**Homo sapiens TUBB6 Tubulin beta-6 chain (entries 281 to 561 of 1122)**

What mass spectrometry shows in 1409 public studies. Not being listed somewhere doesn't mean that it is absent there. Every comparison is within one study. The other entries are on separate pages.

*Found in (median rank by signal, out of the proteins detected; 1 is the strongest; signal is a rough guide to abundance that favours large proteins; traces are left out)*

* thoracic aorta  no. 640 of 6800 (1 study)
* prostate  no. 390 of 2500 (5 studies, 110 to 3400)
* olfactory mucosa  no. 450 of 3300 (1 study)
* VCaP cells  no. 660 of 7100 (1 study)
* HEK293A cells  no. 520 of 4400 (1 study)
* gastric tumor tissue immune cells  no. 320 of 1600 (1 study)
* visceral adipose tissue  no. 380 of 2300 (3 studies, 280 to 450)
* 2102Ep cells  no. 450 of 3200 (1 study)
* Kasumi-1 cells  no. 540 of 4500 (3 studies, 410 to 1000)
* HepAD38 cells  no. 530 of 4400 (1 study)
* BE(2)-C cells  no. 590 of 5400 (2 studies, 220 to 960)
* Mono-Mac-6 cells  no. 620 of 6000 (1 study)
* OCI-AML5 cells  no. 610 of 5900 (1 study)
* giant cell tumor of bone cells  no. 680 of 7000 (1 study)
* SH-SY5Y cells  no. 690 of 7300 (14 studies, middle half 350 to 1900)
* TT cells  no. 740 of 8100 (1 study)
* SK-OV-3 cells  no. 510 of 3900 (5 studies, 380 to 830)
* alveolar type 2 epithelial cells  no. 420 of 2600 (1 study)
* iPSC-derived macrophages  no. 550 of 4500 (4 studies, 500 to 650)
* paraganglioma  no. 480 of 3500 (1 study)
* glioma stem cells  no. 690 of 7000 (3 studies, 450 to 930)
* H1975 cells  no. 450 of 3000 (1 study)
* sperm  no. 550 of 4500 (4 studies, 64 to 3000)
* pancreatic cancer cell lines  no. 490 of 3500 (1 study)
* lung adenocarcinoma cells  no. 620 of 5600 (3 studies, 120 to 2100)
* RD cells  no. 730 of 7700 (2 studies, 160 to 1300)
* LM3 cells  no. 610 of 5300 (1 study)
* low-grade serous ovarian carcinoma cell lines  no. 620 of 5500 (1 study)
* anterior lens capsule  no. 620 of 5500 (1 study)
* synovial fibroblasts  no. 540 of 4100 (2 studies, 410 to 670)
* HSMM-C3 cells  no. 550 of 4100 (1 study)
* HAP1 cells  no. 710 of 7000 (10 studies, middle half 450 to 1500)
* BT-474 cells  no. 650 of 5800 (4 studies, 160 to 1800)
* retinal pigment epithelium  no. 720 of 7100 (1 study)
* triple-negative breast cancer cells  no. 410 of 2300 (1 study)
* JSQ-3 cells  no. 490 of 3300 (1 study)
* neural progenitor cells  no. 650 of 5700 (5 studies, 250 to 3400)
* 22Rv1 cells  no. 620 of 5100 (7 studies, 250 to 2100)
* MDA-MB-231 cells  no. 560 of 4100 (39 studies, middle half 410 to 920)
* ChiPS4 cells  no. 540 of 3900 (1 study)
* Caki-2 cells  no. 400 of 2100 (2 studies, 360 to 430)
* temporal cortex  no. 610 of 4800 (2 studies, 250 to 970)
* pluripotent stem cells  no. 660 of 5600 (1 study)
* QBI-293 cells  no. 740 of 7000 (1 study)
* MM6 cells  no. 680 of 5900 (1 study)
* kidney tubular epithelial cells  no. 850 of 9200 (1 study)
* HepG2 cells  no. 700 of 6200 (19 studies, middle half 360 to 2100)
* lung tumor  no. 610 of 4700 (5 studies, 500 to 1400)
* A549 cells (Homo sapiens with Severe acute respiratory syndrome coronavirus 2)  no. 570 of 4100 (4 studies, 340 to 810)
* MEG-01 cells  no. 760 of 7300 (2 studies, 680 to 840)
* head and neck squamous cell carcinoma tumor  no. 860 of 9200 (1 study)
* left atrium  no. 650 of 5300 (1 study)
* SK-N-SH cells (Homo sapiens with West Nile virus)  no. 510 of 3200 (1 study)
* skin  no. 530 of 3400 (11 studies, middle half 440 to 750)
* SK-MEL-2 cells  no. 730 of 6600 (1 study)
* NCI-H1975 cells  no. 670 of 5500 (2 studies, 660 to 680)
* A549-hACE2 cells (Homo sapiens with Severe acute respiratory syndrome coronavirus 2)  no. 740 of 6700 (1 study)
* K029A cells  no. 740 of 6600 (1 study)
* ACH-3P cells  no. 470 of 2600 (1 study)
* stem cell-derived cardiomyocyte aggregates  no. 580 of 4000 (1 study)
* occipital artery  no. 600 of 4200 (1 study)
* breast  no. 440 of 2300 (6 studies, 240 to 1900)
* Huh7 cells (Homo sapiens with Dengue virus)  no. 390 of 1800 (1 study)
* OKF6/TERT1 cells  no. 590 of 4100 (1 study)
* patient-derived glioblastoma cells  no. 590 of 4100 (1 study)
* THP-1 macrophages  no. 530 of 3200 (11 studies, middle half 430 to 700)
* CuFi-5 cells  no. 560 of 3700 (1 study)
* SK-MEL-28 cells  no. 780 of 7000 (2 studies, 630 to 940)
* GAMG cells  no. 790 of 7000 (2 studies, 670 to 900)
* HFFF2 cells  no. 770 of 6700 (1 study)
* MD55A3 cells  no. 830 of 7700 (1 study)
* iPSC-derived cortical neurons  no. 700 of 5500 (2 studies, 26 to 1400)
* UPMM2 cells  no. 520 of 3000 (1 study)
* cartilage chondrocytes  no. 530 of 3100 (1 study)
* A549-hACE2 cells  no. 780 of 6700 (1 study)
* endothelial cells  no. 490 of 2700 (2 studies, 350 to 640)
* iPSC-derived astrocytes (Homo sapiens with JC polyomavirus)  no. 830 of 7600 (1 study)
* Huh7 cells  no. 800 of 6900 (13 studies, middle half 400 to 1200)
* monocyte-derived macrophages  no. 600 of 3900 (10 studies, middle half 290 to 730)
* H1792 cells  no. 520 of 2900 (1 study)
* adipocytes  no. 590 of 3700 (2 studies, 580 to 610)
* tonsil  no. 590 of 3600 (2 studies, 240 to 940)
* retina  no. 630 of 4100 (2 studies, 24 to 1200)
* testicular peritubular cells  no. 340 of 1200 (1 study)
* dermis  no. 500 of 2500 (2 studies, 39 to 950)
* SUM159PT cells  no. 740 of 5600 (6 studies, 530 to 1800)
* BT-549 cells  no. 760 of 5900 (4 studies, 17 to 1100)
* MNT-1 cells  no. 750 of 5800 (2 studies, 300 to 1200)
* OECM-1 cells  no. 810 of 6700 (1 study)
* sonicate fluid  no. 520 of 2700 (1 study)
* SK-N-SH cells (Homo sapiens with Japanese encephalitis virus)  no. 560 of 3200 (1 study)
* Huh7 xenograft tumor (Homo sapiens with Mus musculus)  no. 670 of 4400 (1 study)
* neural stem cells  no. 920 of 8400 (2 studies, 290 to 1600)
* pancreatic stellate cells  no. 520 of 2600 (2 studies, 460 to 570)
* bone marrow stromal stem cells  no. 620 of 3700 (1 study)
* pericytes (Homo sapiens with Severe acute respiratory syndrome coronavirus 2)  no. 820 of 6500 (1 study)
* peripheral nerve  no. 220 of 450 (1 study)
* NCI-H2030 cells  no. 770 of 5600 (2 studies, 740 to 800)
* osteosarcoma cells  no. 870 of 7100 (1 study)
* tear fluid  no. 540 of 2700 (4 studies, 250 to 1600)
* dermal microvascular endothelial cells  no. 840 of 6700 (2 studies, 91 to 1600)
* A549 cells (Homo sapiens with Influenza A virus)  no. 880 of 7100 (4 studies, 260 to 1200)
* A431/CCKBR cells  no. 630 of 3500 (1 study)
* gingiva  no. 400 of 1400 (1 study)
* SCC13 cells  no. 700 of 4400 (1 study)
* placenta  no. 480 of 2100 (2 studies, 180 to 790)
* esophagus  no. 560 of 2800 (6 studies, 270 to 1000)
* CD8+ T cells  no. 500 of 2100 (2 studies, 270 to 720)
* meningioma  no. 350 of 1100 (3 studies, 160 to 670)
* OCI-AML2 cells  no. 780 of 5200 (2 studies, 710 to 850)
* left ventricle  no. 760 of 5000 (5 studies, 580 to 1000)
* tumor  no. 860 of 6200 (1 study)
* monocyte-derived dendritic cells  no. 500 of 2100 (1 study)
* skin dermal-epidermal junction  no. 330 of 920 (1 study)
* high-grade glioma  no. 640 of 3500 (2 studies, 200 to 1100)
* bladder cancer cell lines  no. 760 of 4900 (1 study)
* DLD-1 cells  no. 680 of 3800 (9 studies, middle half 280 to 1100)
* infrarenal aorta  no. 530 of 2300 (1 study)
* glioblastoma stem cells  no. 640 of 3400 (1 study)
* A431 cells  no. 860 of 6200 (4 studies, 470 to 1600)
* induced pluripotent stem cells  no. 940 of 7200 (19 studies, middle half 480 to 1500)
* VL-17A cells  no. 860 of 6100 (1 study)
* colon submucosa/wall  no. 610 of 3000 (1 study)
* skeletal muscle  no. 580 of 2700 (9 studies, middle half 500 to 900)
* jejunal enteroids  no. 910 of 6700 (1 study)
* podocytes  no. 570 of 2700 (2 studies, 100 to 1000)
* urinary bladder  no. 620 of 3100 (2 studies, 310 to 920)
* carotid artery  no. 520 of 2200 (1 study)
* blastocyst  no. 840 of 5800 (1 study)
* A549 cells  no. 880 of 6200 (30 studies, middle half 370 to 1300)
* pericytes (Homo sapiens with Human immunodeficiency virus 1 with Severe acute respiratory syndrome coronavirus 2)  no. 900 of 6500 (1 study)
* iPSC-derived skeletal muscle cells  no. 380 of 1200 (1 study)
* right atrium  no. 820 of 5200 (2 studies, 630 to 1000)
* intracellular in epithelial cells (Pseudomonas aeruginosa with Homo sapiens)  no. 740 of 4200 (1 study)
* HCT116 cells  no. 820 of 5100 (34 studies, middle half 590 to 1400)
* microglia  no. 980 of 7200 (1 study)
* 92-1 cells  no. 630 of 2900 (1 study)
* pericytes  no. 940 of 6500 (1 study)
* epidermis  no. 500 of 1900 (3 studies, 250 to 520)
* SK-BR-3 cells  no. 870 of 5600 (3 studies, 100 to 1800)
* SK-N-SH cells  no. 670 of 3300 (1 study)
* HEK293 cells  no. 900 of 5900 (45 studies, middle half 520 to 1200)
* alveoli  no. 440 of 1400 (1 study)
* COR-L24 cells  no. 1100 of 8500 (1 study)
* SK-N-BE(2)-C cells  no. 810 of 4700 (1 study)
* A549-ACE2 cells (Homo sapiens with Severe acute respiratory syndrome-related coronavirus)  no. 890 of 5700 (1 study)
* heart  no. 620 of 2800 (5 studies, 400 to 770)
* umbilical artery  no. 260 of 500 (1 study)
* HEK293T cells  no. 860 of 5200 (47 studies, middle half 460 to 1400)
* induced neurons  no. 910 of 5900 (5 studies, 11 to 2400)
* limbal epithelial stem cells  no. 760 of 4100 (1 study)
* Purkinje cells  no. 700 of 3400 (1 study)
* granulosa cells  no. 760 of 4000 (4 studies, 360 to 980)
* iPSC-derived podocytes  no. 710 of 3400 (1 study)
* OCI-AML3 cells  no. 800 of 4300 (3 studies, 540 to 1200)
* right ventricle myocardium  no. 620 of 2600 (1 study)
* thyroid gland  no. 780 of 4100 (2 studies, 420 to 1100)
* OE19 cells  no. 700 of 3200 (1 study)
* PEO1 cells  no. 970 of 6300 (1 study)
* cerebral cortex  no. 920 of 5500 (4 studies, 450 to 1000)
* skeletal muscle fibers  no. 660 of 2800 (2 studies, 220 to 1100)
* cerebral organoids  no. 910 of 5400 (9 studies, middle half 310 to 1300)
* aortic valve  no. 770 of 3800 (1 study)
* glomeruli  no. 500 of 1600 (3 studies, 450 to 740)
* pancreatic tumor  no. 890 of 5100 (4 studies, 180 to 1500)
* sputum  no. 540 of 1800 (1 study)
* valve interstitial cells  no. 1100 of 7600 (1 study)
* SW1463 cells  no. 1200 of 8600 (1 study)
* UM-UC-3 cells  no. 810 of 4100 (2 studies, 510 to 1100)
* pluripotent stem cell-derived neurons  no. 800 of 4100 (1 study)
* A-498 cells  no. 920 of 5300 (2 studies, 560 to 1300)
* cultured breast cell line  no. 1100 of 6900 (1 study)
* left ventricle myocardium  no. 660 of 2700 (3 studies, 440 to 990)
* frontal cortex  no. 780 of 3700 (3 studies, 22 to 1300)
* SW480 cells  no. 1000 of 6700 (8 studies, middle half 440 to 1600)
* embryo  no. 440 of 1200 (1 study)
* NB4 cells  no. 900 of 4900 (2 studies, 740 to 1100)
* bile duct  no. 880 of 4600 (1 study)
* HFF cells infected with parasites (Toxoplasma gondii with Homo sapiens)  no. 820 of 4000 (1 study)
* breast tumor  no. 740 of 3200 (9 studies, middle half 62 to 940)
* colon mucosa  no. 800 of 3700 (4 studies, 370 to 2200)
* MV4-11 cells  no. 1000 of 6300 (6 studies, 470 to 1700)
* macrophages  no. 790 of 3600 (2 studies, 620 to 960)
* CaOV3 cells  no. 940 of 5000 (1 study)
* T24 cells  no. 870 of 4400 (4 studies, 110 to 1400)
* HEL cells  no. 980 of 5500 (1 study)
* amnion  no. 610 of 2100 (1 study)
* HLE-B3 cells  no. 900 of 4600 (1 study)
* SET-2 cells  no. 1000 of 5900 (1 study)
* SK-N-SH cells (Homo sapiens with Severe acute respiratory syndrome coronavirus 2)  no. 910 of 4600 (1 study)
* HCC1937 cells  no. 850 of 4100 (1 study)
* metastatic pancreatic ductal adenocarcinoma tumor  no. 1100 of 7000 (1 study)
* KARPAS-45 cells  no. 780 of 3400 (1 study)
* SCC61 cells  no. 780 of 3300 (1 study)
* Flp-In 293 cells  no. 1200 of 7700 (1 study)
* Jurkat cells  no. 1100 of 6700 (10 studies, middle half 610 to 2600)
* cortical organoids  no. 950 of 4900 (4 studies, 360 to 1200)
* glioblastoma cells  no. 820 of 3600 (7 studies, 110 to 2100)
* carotid atherosclerotic plaque  no. 750 of 3000 (2 studies, 730 to 770)
* WM-266-4 cells  no. 680 of 2500 (1 study)
* heart left ventricle  no. 760 of 3100 (5 studies, 640 to 1200)
* epidermal keratinocytes  no. 750 of 2900 (3 studies, 95 to 840)
* SiHa cells (Homo sapiens with Human papillomavirus type 16)  no. 860 of 3900 (1 study)
* H4 neuroglioma cells  no. 810 of 3500 (1 study)
* rectal cancer  no. 870 of 4000 (1 study)
* NT2-D1 cells  no. 960 of 4800 (1 study)
* ovarian tumor  no. 1200 of 7300 (3 studies, 680 to 1200)
* KYSE-270 cells  no. 1300 of 8300 (1 study)
* hematopoietic stem cells  no. 820 of 3500 (1 study)
* QH cells  no. 840 of 3500 (1 study)
* Ewing sarcoma xenograft tumors (Homo sapiens with Mus musculus)  no. 1100 of 5600 (1 study)
* HFFF2 cells (Homo sapiens with Human betaherpesvirus 5)  no. 1200 of 6800 (1 study)
* amniotic fluid cells  no. 740 of 2700 (1 study)
* peripheral blood leukocytes  no. 900 of 4100 (1 study)
* HK-2 cells (Homo sapiens with Severe acute respiratory syndrome coronavirus 2)  no. 940 of 4300 (1 study)
* H460 cells  no. 980 of 4800 (2 studies, 99 to 1900)
* OCI cells  no. 770 of 2900 (1 study)
* leukemic stem/progenitor cells  no. 1300 of 7800 (1 study)
* HEK293 Flp-In cells  no. 1300 of 8400 (1 study)
* melanoma tumor  no. 750 of 2700 (1 study)
* MDA-MB-231-LM2 cells  no. 1100 of 5600 (1 study)
* WM239A cells  no. 1200 of 7200 (1 study)
* lymphoblastoid cells  no. 870 of 3600 (2 studies, 710 to 1000)
* lung  no. 820 of 3200 (10 studies, middle half 670 to 1100)
* interventricular septum  no. 1100 of 5400 (1 study)
* PANC-1 and stellate cell co-culture  no. 690 of 2200 (1 study)
* TIG-3 cells  no. 1200 of 6700 (1 study)
* SGBS preadipocytes  no. 750 of 2600 (1 study)
* KURAMOCHI cells  no. 1000 of 5100 (1 study)
* saliva (microbial community with Homo sapiens)  no. 490 of 1100 (1 study)
* colon  no. 980 of 4400 (7 studies, 89 to 2400)
* LP-1 cells  no. 1300 of 8100 (1 study)
* glomerulus  no. 640 of 1800 (4 studies, 410 to 1100)
* SK-N-BE(2) cells (Homo sapiens with Human alphaherpesvirus 3)  no. 1100 of 5600 (1 study)
* midbrain organoids  no. 990 of 4400 (2 studies, 130 to 1800)
* SaOS-2 cells  no. 1100 of 5400 (2 studies, 850 to 1400)
* placental villi (Homo sapiens with Zika virus)  no. 860 of 3200 (1 study)
* SUIT-2 cells  no. 730 of 2300 (2 studies, 550 to 910)
* Calu-3 cells (Homo sapiens with Severe acute respiratory syndrome coronavirus 2)  no. 1300 of 7400 (4 studies, 970 to 2900)
* mesangial cells  no. 1300 of 6800 (1 study)
* cultured cancer cells  no. 1400 of 8300 (1 study)
* Ramos cells  no. 1000 of 4500 (3 studies, 560 to 1500)
* LN-229 cells  no. 690 of 2000 (2 studies, 680 to 710)
* CHLA-266 cells  no. 820 of 2700 (1 study)
* left atrial appendage  no. 730 of 2200 (1 study)
* pancreatic tumor stroma  no. 690 of 1900 (1 study)
* UPMM3 cells  no. 900 of 3200 (1 study)
* differentiated neurons  no. 900 of 3200 (1 study)
* A549 cells (Homo sapiens with Human adenovirus C serotype 5)  no. 1200 of 5600 (1 study)
* LM2 cells  no. 1400 of 7400 (1 study)
* melanoma  no. 1400 of 7300 (3 studies, 100 to 1800)
* SUIT-2.028 cells  no. 670 of 1700 (1 study)
* colorectal tumor  no. 1000 of 4000 (5 studies, 360 to 2200)
* NCI-H23 cells  no. 1200 of 5400 (2 studies, 810 to 1600)
* SK-N-BE(2) cells  no. 1300 of 6600 (2 studies, 1200 to 1400)
* astrocytes (Homo sapiens with Severe acute respiratory syndrome coronavirus 2)  no. 1200 of 5600 (1 study)
* OSU-CLL cells  no. 470 of 840 (1 study)
* iPSC-derived dopaminergic neurons  no. 1500 of 8800 (1 study)
* NUGC-4 cells  no. 790 of 2300 (1 study)
* saliva  no. 580 of 1200 (1 study)
* mural thrombus  no. 690 of 1700 (1 study)
* induced hepatocytes  no. 1300 of 5900 (1 study)
* vertebra  no. 1300 of 5700 (1 study)
* brainstem  no. 1100 of 4000 (1 study)
* peripheral blood leukemia cells  no. 1300 of 5600 (3 studies, 1100 to 1500)
* tumor interstitial fluid  no. 630 of 1400 (2 studies, 340 to 920)
* 293T cells  no. 1200 of 5400 (2 studies, 780 to 1700)
* transplanted colon organoids  no. 1200 of 4700 (1 study)
* kidney organoids  no. 1100 of 3800 (2 studies, 580 to 1500)
* SKM-1 cells  no. 1300 of 6000 (1 study)
* RH36 cells  no. 1100 of 4300 (1 study)
* GP2d cells  no. 1400 of 6200 (1 study)
* MCF-7 cells  no. 1200 of 4600 (32 studies, middle half 650 to 1300)
* NUGC cells  no. 820 of 2200 (1 study)
* type 2 skeletal muscle fibers  no. 750 of 1900 (1 study)
* dental pulp  no. 510 of 870 (1 study)
* NB1 cells  no. 1600 of 8300 (2 studies, 110 to 3000)
* OV231 cells  no. 1500 of 7200 (1 study)
* D283 Med cells  no. 1700 of 9600 (1 study)
* low-grade serous ovarian cancer cells  no. 1000 of 3400 (1 study)
* LUHMES cells  no. 1200 of 4700 (2 studies, 670 to 1700)